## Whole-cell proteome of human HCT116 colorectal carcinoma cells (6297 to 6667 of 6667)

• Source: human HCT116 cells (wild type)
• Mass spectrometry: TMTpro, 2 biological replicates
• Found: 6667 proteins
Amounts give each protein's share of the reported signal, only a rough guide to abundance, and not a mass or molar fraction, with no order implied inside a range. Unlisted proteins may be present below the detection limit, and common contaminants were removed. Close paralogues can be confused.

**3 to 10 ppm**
ABTB2; ADCY6; AHCYL2; AKAP5; ALG13; ANTXR1; AP4B1; AP5B1; AP5Z1; ARHGAP8; ARNT; ATG14; ATP2C2; B3GAT3; BAZ2B; C1QL3; C9orf40; CCDC102A; CD276; CEP192; CEP44; CEP76.
CERS6; CHCHD4; CHST12; CHSY1; CIAO2A; CISD3; CIZ1; CLASRP; CLGN; COL6A2; CPAP; CYTH2; D2HGDH; DCAF5; DCBLD1; DENND4B; DGKD; DGKE; DHRS13; DNAAF2; DNASE1L1; DNMT3B.
DOLK; DPM3; DPY30; DTNA; E4F1; EIF2AK3; EIF5A2; ELF2; ESRRA; F8A1; FAM32A; FAM3A; FANCB; FBXL15; FBXL3; FBXO33; FBXW2; FIRRM; FOXM1; GABPB1; GMPR; GPATCH11.
GRIP1; GTSE1; HECTD4; HIRA; IFIH1; IFT46; IPO13; KANSL1; KAT2A; KAT6B; KCMF1; KCTD17; KIAA1210; KRIT1; LIAS; LPIN3; LRIG1; LRRC45; MAD2L1BP; MAN2A2; MANEAL; MBP.
MCUR1; METTL8; METTL9; MEX3D; MIGA2; MITD1; MLLT1; MTNAP1; MTSS2; MVB12B; MYADM; MYL6B; MYO16; NAALADL2; NCAPH2; NEMP1; NEU1; NFIA; NFKBIL1; NLRC3; NR2F2; OGFOD3.
PAIP2B; PARP10; PARVB; PLEKHO2; POLR1H; POLR3GL; POLR3K; PPP1R15B; PRR14L; PSEN1; PTGR3; PTTG1; PYGO2; RAB28; RABAC1; RAD51; RAPGEF2; RASA3; RASA4B; RELL1; RGP1; RGS19.
RLIM; RNF7; RNPC3; RPL36AL; RXYLT1; RYBP; SDHAF2; SECISBP2L; SEMA4C; SENP7; SEPSECS; SERPINE2; SETMAR; SGMS1; SH2B1; SH3BGRL2; SHROOM1; SIGIRR; SLC15A4; SLC25A29; SLITRK4; SMAD3.
SPIN4; SREBF1; SYNGR3; SYTL4; TAF5; TAPT1; TARBP2; TBCEL; TEAD3; TECPR1; TFAP2A; TK2; TMC4; TMEM106B; TMEM179B; TMEM38B; TMUB1; TOP1MT; TSEN15; TSPAN9; TTC14; TTC39C.
TUBAL3; WHR1; ZC3H6; ZC3H8; ZHX3; ZNF316; ZNRF2.

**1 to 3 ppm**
ABCB1; ABCC3; ABRAXAS1; ABTB1; ACD; ACYP2; AGFG2; ANKRD11; ARHGAP21; ARHGAP39; ARHGDIB; ASXL2; ATG101; ATRNL1; ATXN7; AZI2; B4GALT3; BMPR1A; BOLA3; BORCS5; C18orf32; C1orf226; C6orf47; CAPS; CARD10; CCDC117; CCDC85B; CCDC85C.
CCNL1; CDAN1; CEP164; CEP290; CEP350; CERS5; CHDH; CPM; CRCP; CYP2J2; CYP4F22; DAB2IP; DCP2; DENND4A; DERPC; DGAT1; DGKZ; DMD; DNAJC15; DOCK8; DTWD2; EEF1AKMT1; ELMO1; ELOVL5; EPC2; ERF; ERG28; EVI5L.
FAM120C; FAM81B; FIGNL1; FKBP14; FOXRED2; FRK; GALNT12; GATC; GDE1; GK5; GPRASP2; GPRC5C; H2BC26; HAX1; HEATR5A; HECW2; HLCS; HPS1; HSP90AB2P; HYCC2; IL10RB; KBTBD6; KCNH1; KDM4A; KHK; KLHL25; LCOR; LDHD.
LRP10; MALRD1; MALSU1; MAPK7; MAX; MBOAT2; MBTPS1; MEA1; MED30; METTL18; MGAT1; MICAL1; MIGA1; MMAA; MND1; MOB3A; MRM2; MTMR4; MTMR9; MYO10; NAIP; NDUFB8; NRBF2; NRM; NUDT8; NUTM2B; OPA3; OSCP1.
OTUD5; PDCD2L; PLD1; PLPP3; POLR3G; POMT1; PRXL2B; PTPRJ; RAB4B; RAMAC; RAP1GAP2; RBM15B; RNF141; RRAGA; SAMD4A; SEMA4D; SESTD1; SFT2D2; SIDT2; SIK3; SKP2; SLC22A5; SLC35E1; SLC52A2; SLC6A9; SRD5A3; STARD3NL; STK25.
SYN1; TANGO2; TCEA2; TEDC1; TLE1; TMEM87B; TMEM9; TMUB2; TNKS; TNRC6A; TPK1; TPRN; TRIM11; TSC22D2; TSR3; TTC28; TUFT1; TYK2; UCK1; UGCG; USP54; VEZT; XXYLT1; ZBTB1; ZFAND5; ZNF516.

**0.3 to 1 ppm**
CD40; ELOVL6; FCHSD1; FGFR1OP2; GNAO1; ICOSLG; NDUFAF6; NOL4L; PPFIBP2; PRDM15; PRMT7; SNX29; SOX9; SUCO; TBC1D22B; TIMM10B; TSC22D4; TTC9; TUBB8; VRK3; WDR45; ZNF740.